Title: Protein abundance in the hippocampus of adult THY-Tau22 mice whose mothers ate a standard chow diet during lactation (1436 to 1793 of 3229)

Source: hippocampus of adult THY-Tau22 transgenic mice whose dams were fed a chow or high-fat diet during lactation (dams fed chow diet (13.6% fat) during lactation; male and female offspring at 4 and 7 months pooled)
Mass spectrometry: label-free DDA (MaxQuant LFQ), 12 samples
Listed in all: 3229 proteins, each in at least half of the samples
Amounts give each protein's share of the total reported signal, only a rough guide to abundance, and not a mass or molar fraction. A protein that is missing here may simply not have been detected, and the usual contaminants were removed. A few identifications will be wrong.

Ptprs Receptor-type tyrosine-protein phosphatase S [B0V2N1] — 94 ppm
Kif1a Kinesin-like protein KIF1A [P33173] — 94 ppm
Rpl32 Large ribosomal subunit protein eL32 [P62911] — 94 ppm
Rps15 Small ribosomal subunit protein uS19 [P62843] — 94 ppm
Psmd12 26S proteasome non-ATPase regulatory subunit 12 [Q9D8W5] — 94 ppm
Sparcl1 SPARC-like protein 1 [P70663] — 94 ppm
Dazap1 DAZ-associated protein 1 [Q9JII5] — 94 ppm
Trappc3 Trafficking protein particle complex subunit 3 [O55013] — 94 ppm
Sf3b3 Splicing factor 3B subunit 3 [Q921M3] — 93 ppm
Tuba8 Tubulin alpha-8 chain [Q9JJZ2] — 93 ppm
Hectd1 E3 ubiquitin-protein ligase HECTD1 [Q69ZR2] — 93 ppm
Aco1 Cytoplasmic aconitate hydratase [P28271] — 93 ppm
Grn Progranulin [P28798] — 93 ppm
Myh14 Myosin-14 [Q6URW6] — 93 ppm
Lrpprc Leucine-rich PPR motif-containing protein, mitochondrial [Q6PB66] — 93 ppm
Slc9a1 Sodium/hydrogen exchanger 1 [Q61165] — 93 ppm
Psph Phosphoserine phosphatase [Q99LS3] — 93 ppm
Ap1g1 AP-1 complex subunit gamma-1 [P22892] — 92 ppm
Pde1a Dual specificity calcium/calmodulin-dependent 3',5'-cyclic nucleotide phosphodiesterase 1A [Q61481] — 92 ppm
Ddx6 Probable ATP-dependent RNA helicase DDX6 [P54823] — 92 ppm
Cab39 Calcium-binding protein 39 [Q06138] — 92 ppm
Rap2a Ras-related protein Rap-2a [Q80ZJ1] — 92 ppm
Copb1 Coatomer subunit beta [Q9JIF7] — 92 ppm
Ephx2 Bifunctional epoxide hydrolase 2 [P34914] — 92 ppm
Mff Mitochondrial fission factor [Q6PCP5] — 92 ppm
Macrod1 ADP-ribose glycohydrolase MACROD1 [Q922B1] — 92 ppm
Caprin1 Caprin-1 [Q60865] — 92 ppm
Lmnb1 Lamin-B1 [P14733] — 91 ppm
Praf2 PRA1 family protein 2 [Q9JIG8] — 91 ppm
Madd MAP kinase-activating death domain protein [Q80U28] — 91 ppm
Sub1 Activated RNA polymerase II transcriptional coactivator p15 [P11031] — 91 ppm
Capza1 F-actin-capping protein subunit alpha-1 [P47753] — 91 ppm
Frrs1l DOMON domain-containing protein FRRS1L [B1AXV0] — 91 ppm
Myadm Myeloid-associated differentiation marker [O35682] — 91 ppm
Hnrnpdl Heterogeneous nuclear ribonucleoprotein D-like [Q9Z130] — 91 ppm
Trio Triple functional domain protein [Q0KL02] — 91 ppm
Tra2b Transformer-2 protein homolog beta [P62996] — 91 ppm
Srm Spermidine synthase [Q64674] — 91 ppm
Pde1b Dual specificity calcium/calmodulin-dependent 3',5'-cyclic nucleotide phosphodiesterase 1B [Q01065] — 91 ppm
Osbpl1a Oxysterol-binding protein-related protein 1 [Q91XL9] — 90 ppm
Rbm3 RNA-binding protein 3 [O89086] — 90 ppm
Gclc Glutamate--cysteine ligase catalytic subunit [P97494] — 90 ppm
H1-5 Histone H1.5 [P43276] — 90 ppm
Pdk2 [Pyruvate dehydrogenase (acetyl-transferring)] kinase isozyme 2, mitochondrial [Q9JK42] — 90 ppm
Tbl2 Transducin beta-like protein 2 [Q9R099] — 90 ppm
S1pr1 Sphingosine 1-phosphate receptor 1 [O08530] — 90 ppm
Fxyd6 FXYD domain-containing ion transport regulator 6 [Q9D164] — 90 ppm
Capn2 Calpain-2 catalytic subunit [O08529] — 90 ppm
Psd PH and SEC7 domain-containing protein 1 [Q5DTT2] — 90 ppm
Sms Spermine synthase [P97355] — 90 ppm
Ppt1 Palmitoyl-protein thioesterase 1 [O88531] — 90 ppm
Shank1 SH3 and multiple ankyrin repeat domains protein 1 [D3YZU1] — 90 ppm
Apmap Adipocyte plasma membrane-associated protein [Q9D7N9] — 90 ppm
Hdgfl3 Hepatoma-derived growth factor-related protein 3 [Q9JMG7] — 89 ppm
Uba5 Ubiquitin-like modifier-activating enzyme 5 [Q8VE47] — 89 ppm
Pfdn6 Prefoldin subunit 6 [Q03958] — 89 ppm
Relch RAB11-binding protein RELCH [Q148V7] — 89 ppm
Endod1 Endonuclease domain-containing 1 protein [Q8C522] — 89 ppm
Eif4e Eukaryotic translation initiation factor 4E [P63073] — 89 ppm
Mark1 Serine/threonine-protein kinase MARK1 [Q8VHJ5] — 89 ppm
Shank2 SH3 and multiple ankyrin repeat domains protein 2 [Q80Z38] — 89 ppm
Eif3f Eukaryotic translation initiation factor 3 subunit F [Q9DCH4] — 89 ppm
Gpr158 Metabotropic glycine receptor [Q8C419] — 89 ppm
Grm5 Metabotropic glutamate receptor 5 [Q3UVX5] — 89 ppm
Ubxn6 UBX domain-containing protein 6 [Q99PL6] — 88 ppm
Rab12 Ras-related protein Rab-12 [P35283] — 88 ppm
Rpn1 Dolichyl-diphosphooligosaccharide--protein glycosyltransferase subunit 1 [Q91YQ5] — 88 ppm
Fubp1 Far upstream element-binding protein 1 [Q91WJ8] — 88 ppm
Erlin2 Erlin-2 [Q8BFZ9] — 88 ppm
Pex5l PEX5-related protein [F8SLP9] — 88 ppm
Rims1 Regulating synaptic membrane exocytosis protein 1 [Q99NE5] — 88 ppm
Tmem30a Cell cycle control protein 50A [Q8VEK0] — 88 ppm
Fam162a Protein FAM162A [Q9D6U8] — 88 ppm
Nova2 RNA-binding protein Nova-2 [A0A1W2P872] — 88 ppm
Ufc1 Ubiquitin-fold modifier-conjugating enzyme 1 [Q9CR09] — 88 ppm
Mtmr1 Phosphatidylinositol-3-phosphate phosphatase MTMR1 [Q9Z2C4] — 88 ppm
Cntnap2 Contactin-associated protein-like 2 [Q9CPW0] — 88 ppm
Clip2 CAP-Gly domain-containing linker protein 2 [Q9Z0H8] — 87 ppm
Ociad1 OCIA domain-containing protein 1 [Q9CRD0] — 87 ppm
Hnrnpll Heterogeneous nuclear ribonucleoprotein L-like [Q921F4] — 87 ppm
Scp2 Sterol carrier protein 2 [P32020] — 87 ppm
Blvra Biliverdin reductase A [Q9CY64] — 87 ppm
Eif3m Eukaryotic translation initiation factor 3 subunit M [Q99JX4] — 87 ppm
Dgkb Diacylglycerol kinase beta [Q6NS52] — 87 ppm
Ppm1a Protein phosphatase 1A [P49443] — 86 ppm
Dclk2 Serine/threonine-protein kinase DCLK2 [Q6PGN3] — 86 ppm
Gatd1 Glutamine amidotransferase-like class 1 domain-containing protein 1 [Q8BFQ8] — 86 ppm
Eif3e Eukaryotic translation initiation factor 3 subunit E [P60229] — 85 ppm
Ensa Alpha-endosulfine [P60840] — 85 ppm
Snx5 Sorting nexin-5 [Q9D8U8] — 85 ppm
Rab4b Ras-related protein Rab-4B [Q91ZR1] — 85 ppm
Pgrmc2 Membrane-associated progesterone receptor component 2 [Q80UU9] — 85 ppm
Ndufv3 NADH:ubiquinone oxidoreductase core subunit V3 [Q3U422] — 85 ppm
Micos13 MICOS complex subunit MIC13 [Q8R404] — 85 ppm
Lrrc47 Leucine-rich repeat-containing protein 47 [Q505F5] — 85 ppm
Snx30 Sorting nexin-30 [Q8CE50] — 85 ppm
Cpne7 Copine-7 [Q0VE82] — 85 ppm
Ddost Dolichyl-diphosphooligosaccharide--protein glycosyltransferase 48 kDa subunit [O54734] — 84 ppm
Lama5 Laminin subunit alpha-5 [Q61001] — 84 ppm
Rab21 Ras-related protein Rab-21 [P35282] — 84 ppm
Gspt1 Eukaryotic peptide chain release factor GTP-binding subunit ERF3A [Q8R050] — 84 ppm
Clpp ATP-dependent Clp protease proteolytic subunit, mitochondrial [O88696] — 84 ppm
Mpst 3-mercaptopyruvate sulfurtransferase [Q99J99] — 84 ppm
Strn Striatin [O55106] — 84 ppm
Dctn4 Dynactin subunit 4 [Q8CBY8] — 84 ppm
Farsb Phenylalanine--tRNA ligase beta subunit [Q9WUA2] — 84 ppm
Tmed10 Transmembrane emp24 domain-containing protein 10 [Q9D1D4] — 84 ppm
Hexb Beta-hexosaminidase subunit beta [P20060] — 83 ppm
Cyb5r1 NADH-cytochrome b5 reductase 1 [Q9DB73] — 83 ppm
FAM120A Constitutive coactivator of PPAR-gamma-like protein 1 [Q6A0A9] — 83 ppm
Mras Ras-related protein M-Ras [O08989] — 83 ppm
Timm50 Mitochondrial import inner membrane translocase subunit TIM50 [Q9D880] — 83 ppm
Hsd17b4 Peroxisomal multifunctional enzyme type 2 [P51660] — 83 ppm
Fkbp8 Peptidyl-prolyl cis-trans isomerase FKBP8 [O35465] — 83 ppm
Cacnb1 Voltage-dependent L-type calcium channel subunit beta-1 [Q8R3Z5] — 83 ppm
Rpl35 Large ribosomal subunit protein uL29 [Q6ZWV7] — 83 ppm
Anxa11 Annexin A11 [P97384] — 83 ppm
Capn5 Calpain-5 [O08688] — 83 ppm
Mtx1 Metaxin-1 [P47802] — 83 ppm
Ckap5 Cytoskeleton-associated protein 5 [A2AGT5] — 83 ppm
Pip4k2a Phosphatidylinositol 5-phosphate 4-kinase type-2 alpha [O70172] — 83 ppm
Acadvl Very long-chain specific acyl-CoA dehydrogenase, mitochondrial [P50544] — 82 ppm
Acad8 Isobutyryl-CoA dehydrogenase, mitochondrial [Q9D7B6] — 82 ppm
Copa Coatomer subunit alpha [Q8CIE6] — 82 ppm
Hsd17b8 (3R)-3-hydroxyacyl-CoA dehydrogenase [P50171] — 82 ppm
Clec2l C-type lectin domain family 2 member L [P0C7M9] — 82 ppm
Bag6 Large proline-rich protein BAG6 [Q9Z1R2] — 82 ppm
Syt7 Synaptotagmin-7 [Q9R0N7] — 82 ppm
Dnajc11 DnaJ homolog subfamily C member 11 [Q5U458] — 82 ppm
Enpp6 Glycerophosphocholine cholinephosphodiesterase ENPP6 [Q8BGN3] — 82 ppm
Aimp1 Aminoacyl tRNA synthase complex-interacting multifunctional protein 1 [P31230] — 82 ppm
Rabgap1l Rab GTPase-activating protein 1-like [A6H6A9] — 82 ppm
Timm10b Mitochondrial import inner membrane translocase subunit Tim10 B [Q9WV96] — 82 ppm
Rgs14 Regulator of G-protein signaling 14 [P97492] — 82 ppm
M6pr Cation-dependent mannose-6-phosphate receptor [P24668] — 82 ppm
Tsfm Elongation factor Ts, mitochondrial [Q9CZR8] — 82 ppm
Jpt1 Jupiter microtubule associated homolog 1 [P97825] — 82 ppm
Tbcb Tubulin-folding cofactor B [Q9D1E6] — 81 ppm
Mtfr1l Mitochondrial fission regulator 1-like [Q9CWE0] — 81 ppm
Clic4 Chloride intracellular channel protein 4 [Q9QYB1] — 81 ppm
Arl6ip1 ADP-ribosylation factor-like protein 6-interacting protein 1 [Q9JKW0] — 81 ppm
Nras GTPase NRas [P08556] — 81 ppm
Prmt1 Protein arginine N-methyltransferase 1 [Q9JIF0] — 81 ppm
Vbp1 Prefoldin subunit 3 [P61759] — 81 ppm
Ube2k Ubiquitin-conjugating enzyme E2 K [P61087] — 81 ppm
Exoc8 Exocyst complex component 8 [Q6PGF7] — 81 ppm
Ddx17 Probable ATP-dependent RNA helicase DDX17 [Q501J6] — 81 ppm
Gpx1 Glutathione peroxidase 1 [P11352] — 81 ppm
Eif3a Eukaryotic translation initiation factor 3 subunit A [P23116] — 81 ppm
Nadk2 NAD kinase 2, mitochondrial [Q8C5H8] — 81 ppm
Akt3 RAC-gamma serine/threonine-protein kinase [Q9WUA6] — 81 ppm
Khdrbs1 KH domain-containing, RNA-binding, signal transduction-associated protein 1 [Q60749] — 81 ppm
Kcnip4 Kv channel-interacting protein 4 [Q6PHZ8] — 81 ppm
Atad1 Outer mitochondrial transmembrane helix translocase [Q9D5T0] — 81 ppm
Aldh1b1 Aldehyde dehydrogenase X, mitochondrial [Q9CZS1] — 80 ppm
Rdh14 Retinol dehydrogenase 14 [Q9ERI6] — 80 ppm
Camkk1 Calcium/calmodulin-dependent protein kinase kinase 1 [Q8VBY2] — 80 ppm
Nudc Nuclear migration protein nudC [O35685] — 80 ppm
Shank3 SH3 and multiple ankyrin repeat domains protein 3 [Q4ACU6] — 80 ppm
Scg2 Secretogranin-2 [Q03517] — 79 ppm
Wdr13 WD repeat-containing protein 13 [Q91V09] — 79 ppm
Lmnb2 Lamin-B2 [P21619] — 79 ppm
Eif3c Eukaryotic translation initiation factor 3 subunit C [Q8R1B4] — 79 ppm
Mdp1 Magnesium-dependent phosphatase 1 [Q9D967] — 79 ppm
Cryl1 Lambda-crystallin homolog [Q99KP3] — 79 ppm
Myo18a Unconventional myosin-XVIIIa [Q9JMH9] — 79 ppm
Stx7 Syntaxin-7 [O70439] — 79 ppm
Heatr5b HEAT repeat-containing protein 5B [Q8C547] — 79 ppm
Tecpr1 Tectonin beta-propeller repeat-containing protein 1 [Q80VP0] — 79 ppm
Psmc4 26S proteasome regulatory subunit 6B [P54775] — 79 ppm
Atxn10 Ataxin-10 [P28658] — 79 ppm
Capns1 Calpain small subunit 1 [O88456] — 79 ppm
Rbp1 Retinol-binding protein 1 [Q00915] — 79 ppm
Ppm1f Protein phosphatase 1F [Q8CGA0] — 79 ppm
Rbbp4 Histone-binding protein RBBP4 [Q60972] — 78 ppm
Fahd1 Oxaloacetate tautomerase FAHD1, mitochondrial [Q8R0F8] — 78 ppm
Map3k7 Mitogen-activated protein kinase kinase kinase 7 [Q62073] — 78 ppm
Tars1 Threonine--tRNA ligase 1, cytoplasmic [Q9D0R2] — 78 ppm
Nol3 Nucleolar protein 3 [Q9D1X0] — 78 ppm
Gstz1 Maleylacetoacetate isomerase [Q9WVL0] — 78 ppm
Tmpo Lamina-associated polypeptide 2, isoforms beta/delta/epsilon/gamma [Q61029] — 78 ppm
Ccsap Centriole, cilia and spindle-associated protein [Q8QZT2] — 78 ppm
Stxbp5l Syntaxin-binding protein 5-like [Q5DQR4] — 78 ppm
Abce1 ATP-binding cassette sub-family E member 1 [P61222] — 78 ppm
Arf4 ADP-ribosylation factor 4 [P61750] — 78 ppm
Sorcs2 VPS10 domain-containing receptor SorCS2 [Q9EPR5] — 78 ppm
Tpd52l2 Tumor protein D52-like 2 [Q3TUJ9] — 78 ppm
Usp7 Ubiquitin carboxyl-terminal hydrolase 7 [Q6A4J8] — 78 ppm
Eipr1 EARP and GARP complex-interacting protein 1 [Q8K0G5] — 78 ppm
Rap1gap Rap1 GTPase-activating protein 1 [A2ALS5] — 77 ppm
Phactr1 Phosphatase and actin regulator 1 [Q2M3X8] — 77 ppm
Cul2 Cullin-2 [Q9D4H8] — 77 ppm
Snph Syntaphilin [Q80U23] — 77 ppm
Eif3k Eukaryotic translation initiation factor 3 subunit K [Q9DBZ5] — 77 ppm
Ecpas Proteasome adapter and scaffold protein ECM29 [Q6PDI5] — 77 ppm
Coro7 Coronin-7 [Q9D2V7] — 77 ppm
Pkp4 Plakophilin-4 [Q68FH0] — 77 ppm
Kars1 Lysine--tRNA ligase [Q99MN1] — 77 ppm
Mecr Enoyl-[acyl-carrier-protein] reductase, mitochondrial [Q9DCS3] — 77 ppm
Afg3l2 Mitochondrial inner membrane m-AAA protease component AFG3L2 [Q8JZQ2] — 77 ppm
Ubl4a Ubiquitin-like protein 4A [P21126] — 77 ppm
Nomo1 BOS complex subunit NOMO1 [Q6GQT9] — 77 ppm
Ahnak AHNAK nucleoprotein [E9Q616] — 77 ppm
Enah Protein enabled homolog [Q03173] — 77 ppm
Micos10 MICOS complex subunit Mic10 [Q7TNS2] — 77 ppm
Rdx Radixin [P26043] — 76 ppm
Prxl2b Prostamide/prostaglandin F synthase [Q9DB60] — 76 ppm
Plxna1 Plexin-A1 [P70206] — 76 ppm
G6pdx Glucose-6-phosphate 1-dehydrogenase X [Q00612] — 76 ppm
Slc12a2 Solute carrier family 12 member 2 [P55012] — 76 ppm
Tmem33 Transmembrane protein 33 [Q9CR67] — 76 ppm
Fdps Farnesyl pyrophosphate synthase [Q920E5] — 76 ppm
Cyth2 Cytohesin-2 [P63034] — 76 ppm
Kpna3 Importin subunit alpha-4 [O35344] — 76 ppm
Itpr1 Inositol 1,4,5-trisphosphate-gated calcium channel ITPR1 [P11881] — 76 ppm
Pef1 Peflin [Q8BFY6] — 76 ppm
Mpp3 MAGUK p55 subfamily member 3 [O88910] — 76 ppm
Slc25a1 Tricarboxylate transport protein, mitochondrial [Q8JZU2] — 75 ppm
H1-0 Histone H1.0 [P10922] — 75 ppm
Ptbp2 Polypyrimidine tract-binding protein 2 [Q91Z31] — 75 ppm
Eif4g1 Eukaryotic translation initiation factor 4 gamma 1 [Q6NZJ6] — 75 ppm
Eif1 Eukaryotic translation initiation factor 1 [P48024] — 75 ppm
Eps15l1 Epidermal growth factor receptor substrate 15-like 1 [Q60902] — 75 ppm
Macf1 Microtubule-actin cross-linking factor 1, isoforms 1/2/3/4 [Q9QXZ0] — 75 ppm
Homer3 Homer protein homolog 3 [Q99JP6] — 75 ppm
Rab6a Ras-related protein Rab-6A [P35279] — 75 ppm
Gnpda1 Glucosamine-6-phosphate deaminase 1 [O88958] — 75 ppm
Kcnq2 Potassium voltage-gated channel subfamily KQT member 2 [Q9Z351] — 75 ppm
Agl Glycogen debranching enzyme [F8VPN4] — 75 ppm
Kpna4 Importin subunit alpha-3 [O35343] — 75 ppm
Fn3krp Ketosamine-3-kinase [Q8K274] — 75 ppm
Tmx2 Thioredoxin-related transmembrane protein 2 [Q9D710] — 75 ppm
Nfu1 NFU1 iron-sulfur cluster scaffold homolog, mitochondrial [Q9QZ23] — 75 ppm
Cspg5 Chondroitin sulfate proteoglycan 5 [Q71M36] — 74 ppm
Set Protein SET [Q9EQU5] — 74 ppm
Grin2a Glutamate receptor ionotropic, NMDA 2A [P35436] — 74 ppm
Cnpy2 Protein canopy homolog 2 [Q9QXT0] — 74 ppm
Sh3gl1 Endophilin-A2 [Q62419] — 74 ppm
Lrpap1 Alpha-2-macroglobulin receptor-associated protein [P55302] — 74 ppm
Ptpra Receptor-type tyrosine-protein phosphatase alpha [P18052] — 74 ppm
Ccar2 Cell cycle and apoptosis regulator protein 2 [Q8VDP4] — 74 ppm
Slc25a46 Mitochondrial outer membrane protein SLC25A46 [Q9CQS4] — 74 ppm
Mtcl3 Microtubule cross-linking factor 3 [Q6NZL0] — 74 ppm
Tbc1d10b TBC1 domain family member 10B [Q8BHL3] — 74 ppm
Ephx1 Epoxide hydrolase 1 [Q9D379] — 74 ppm
Mlc1 Membrane protein MLC1 [Q8VHK5] — 74 ppm
Sorbs2 Sorbin and SH3 domain-containing protein 2 [Q3UTJ2] — 74 ppm
U2af2 Splicing factor U2AF 65 kDa subunit [P26369] — 74 ppm
Dpp3 Dipeptidyl peptidase 3 [Q99KK7] — 74 ppm
Psme2 Proteasome activator complex subunit 2 [P97372] — 74 ppm
Prepl Prolyl endopeptidase-like [Q8C167] — 73 ppm
Copz1 Coatomer subunit zeta-1 [P61924] — 73 ppm
Ppp2r5c Serine/threonine-protein phosphatase 2A 56 kDa regulatory subunit gamma isoform [Q60996] — 73 ppm
Serbp1 SERPINE1 mRNA-binding protein 1 [Q9CY58] — 73 ppm
Snx27 Sorting nexin-27 [Q3UHD6] — 73 ppm
Mfn2 Mitofusin-2 [Q80U63] — 73 ppm
Opa3 Optic atrophy 3 protein homolog [Q505D7] — 73 ppm
Selenbp1/Selenbp2 Methanethiol oxidase [P17563] — 73 ppm
Aimp2 Aminoacyl tRNA synthase complex-interacting multifunctional protein 2 [Q8R010] — 73 ppm
Sptbn4 Spectrin beta chain [E9PX29] — 73 ppm
Dctn3 Dynactin subunit 3 [Q9Z0Y1] — 72 ppm
Hmgcl Hydroxymethylglutaryl-CoA lyase, mitochondrial [P38060] — 72 ppm
Gabbr1 Gamma-aminobutyric acid type B receptor subunit 1 [Q9WV18] — 72 ppm
Fermt2 Fermitin family homolog 2 [Q8CIB5] — 72 ppm
Armc1 Armadillo repeat-containing protein 1 [Q9D7A8] — 72 ppm
Adcy9 Adenylate cyclase type 9 [P51830] — 72 ppm
Hycc2 Hyccin 2 [Q8C729] — 72 ppm
Elfn2 Protein phosphatase 1 regulatory subunit 29 [Q68FM6] — 72 ppm
Psme1 Proteasome activator complex subunit 1 [P97371] — 72 ppm
Snx2 Sorting nexin-2 [Q9CWK8] — 72 ppm
Gsn Gelsolin [P13020] — 72 ppm
Nudt21 Cleavage and polyadenylation specificity factor subunit 5 [Q9CQF3] — 72 ppm
Actn2 Alpha-actinin-2 [Q9JI91] — 72 ppm
Trim3 Tripartite motif-containing protein 3 [Q9R1R2] — 72 ppm
Aldh3a2 Aldehyde dehydrogenase [Q99PH4] — 72 ppm
Ttc7b Tetratricopeptide repeat protein 7B [E9Q6P5] — 72 ppm
Phpt1 14 kDa phosphohistidine phosphatase [Q9DAK9] — 72 ppm
Adprh ADP-ribosylhydrolase ARH1 [P54923] — 72 ppm
Cul5 Cullin-5 [Q9D5V5] — 72 ppm
Nedd4l E3 ubiquitin-protein ligase NEDD4-like [Q8CFI0] — 72 ppm
Fth1 Ferritin heavy chain [P09528] — 71 ppm
Smarcc2/Smarcc1 SWI/SNF complex subunit SMARCC2 [Q6PDG5] — 71 ppm
Crtc1 CREB-regulated transcription coactivator 1 [Q68ED7] — 71 ppm
Acot9/Acot10 Acyl-coenzyme A thioesterase 9, mitochondrial [Q9R0X4] — 71 ppm
Cttnbp2 Cortactin-binding protein 2 [B9EJA2] — 71 ppm
Mbd3 Methyl-CpG-binding domain protein 3 [Q9Z2D8] — 71 ppm
Fam136a Protein FAM136A [Q9CR98] — 71 ppm
Numbl Numb-like protein [O08919] — 71 ppm
Wipi2 WD repeat domain phosphoinositide-interacting protein 2 [Q80W47] — 71 ppm
Ube2v1 Ubiquitin-conjugating enzyme E2 variant 1 [Q9CZY3] — 71 ppm
Mapk8ip3 C-Jun-amino-terminal kinase-interacting protein 3 [Q9ESN9] — 71 ppm
Elmo2 Engulfment and cell motility protein 2 [Q8BHL5] — 71 ppm
Tpd52 Tumor protein D52 [Q62393] — 71 ppm
Cpne1 Copine-1 [Q8C166] — 71 ppm
Tsg101 Tumor susceptibility gene 101 protein [Q61187] — 71 ppm
Gpc4 Glypican-4 [P51655] — 71 ppm
Btbd17 BTB/POZ domain-containing protein 17 [Q9DB72] — 71 ppm
Nit1 Deaminated glutathione amidase [Q8VDK1] — 71 ppm
Mark2 Serine/threonine-protein kinase MARK2 [Q05512] — 70 ppm
Hars1 Histidine--tRNA ligase, cytoplasmic [Q61035] — 70 ppm
Psmd8 26S proteasome non-ATPase regulatory subunit 8 [Q9CX56] — 70 ppm
Uso1 General vesicular transport factor p115 [Q9Z1Z0] — 70 ppm
Asphd2 Aspartate beta-hydroxylase domain-containing protein 2 [Q80VP9] — 70 ppm
Itm2c Integral membrane protein 2C [Q91VK4] — 70 ppm
Vat1l Synaptic vesicle membrane protein VAT-1 homolog-like [Q80TB8] — 70 ppm
Unc13a Protein unc-13 homolog A [Q4KUS2] — 70 ppm
Clybl Citramalyl-CoA lyase, mitochondrial [Q8R4N0] — 70 ppm
Gabbr2 Gamma-aminobutyric acid type B receptor subunit 2 [Q80T41] — 70 ppm
Gabrb1 Gamma-aminobutyric acid receptor subunit beta-1 [P50571] — 70 ppm
Dcps m7GpppX diphosphatase [Q9DAR7] — 70 ppm
Pfdn5 Prefoldin subunit 5 [Q9WU28] — 70 ppm
Gaa Lysosomal alpha-glucosidase [P70699] — 70 ppm
Chp1 Calcineurin B homologous protein 1 [P61022] — 69 ppm
Exog Nuclease EXOG, mitochondrial [Q8C163] — 69 ppm
Kcnma1 Calcium-activated potassium channel subunit alpha-1 [Q08460] — 69 ppm
Iscu Iron-sulfur cluster assembly enzyme ISCU [Q9D7P6] — 69 ppm
Emd Emerin [O08579] — 69 ppm
Snx3 Sorting nexin-3 [O70492] — 69 ppm
Pacsin2 Protein kinase C and casein kinase substrate in neurons protein 2 [Q9WVE8] — 69 ppm
Trappc6b Trafficking protein particle complex subunit 6B [Q9D289] — 69 ppm
Alad Delta-aminolevulinic acid dehydratase [P10518] — 69 ppm
Nit2 Omega-amidase NIT2 [Q9JHW2] — 69 ppm
Chl1 Neural cell adhesion molecule L1-like protein [P70232] — 69 ppm
Czib CXXC motif containing zinc binding protein [Q8BHG2] — 69 ppm
Ralgapb Ral GTPase-activating protein subunit beta [Q8BQZ4] — 69 ppm
Acaca Acetyl-CoA carboxylase 1 [Q5SWU9] — 69 ppm
Tiprl TIP41-like protein [Q8BH58] — 69 ppm
Lypla1 Acyl-protein thioesterase 1 [P97823] — 68 ppm
Ptbp1 Polypyrimidine tract-binding protein 1 [P17225] — 68 ppm
Rangap1 Ran GTPase-activating protein 1 [P46061] — 68 ppm
Rps6ka2 Ribosomal protein S6 kinase alpha-2 [Q9WUT3] — 68 ppm
Bcas1 Breast carcinoma-amplified sequence 1 homolog [Q80YN3] — 68 ppm
Chmp4b Charged multivesicular body protein 4b [Q9D8B3] — 68 ppm
Tnpo2 Transportin-2 [Q99LG2] — 68 ppm
Wasl Actin nucleation-promoting factor WASL [Q91YD9] — 68 ppm
Fah Fumarylacetoacetase [P35505] — 68 ppm
Rimbp2 RIMS-binding protein 2 [Q80U40] — 68 ppm
Lamtor3 Ragulator complex protein LAMTOR3 [O88653] — 68 ppm
Mpc1 Mitochondrial pyruvate carrier 1 [P63030] — 68 ppm
Nploc4 Nuclear protein localization protein 4 homolog [P60670] — 68 ppm
Pcyt2 Ethanolamine-phosphate cytidylyltransferase [Q922E4] — 68 ppm
Dync1i2 Cytoplasmic dynein 1 intermediate chain 2 [O88487] — 68 ppm
Vps52 Vacuolar protein sorting-associated protein 52 homolog [Q8C754] — 68 ppm
Upf1 Regulator of nonsense transcripts 1 [Q9EPU0] — 68 ppm
Vta1 Vacuolar protein sorting-associated protein VTA1 homolog [Q9CR26] — 68 ppm
Cat Catalase [P24270] — 68 ppm
Adissp Adipose-secreted signaling protein [Q9D1K7] — 68 ppm
Rab5b Ras-related protein Rab-5B [P61021] — 68 ppm
Ppp1r9a Protein phosphatase 1, regulatory subunit 9A [H3BKQ7] — 68 ppm
Astn1 Astrotactin-1 [Q61137] — 67 ppm
Pithd1 PITH domain-containing protein 1 [Q8BWR2] — 67 ppm
Gnai3 Guanine nucleotide-binding protein G(i) subunit alpha-3 [Q9DC51] — 67 ppm
Scrn3 Secernin-3 [Q3TMH2] — 67 ppm
Rap1gap2 Rap1 GTPase-activating protein 2 [Q5SVL6] — 67 ppm
Stxbp6 Syntaxin-binding protein 6 [Q8R3T5] — 67 ppm
Tfam Transcription factor A, mitochondrial [P40630] — 67 ppm
Cntn2 Contactin-2 [Q61330] — 67 ppm
Stk24 Serine/threonine-protein kinase 24 [Q99KH8] — 67 ppm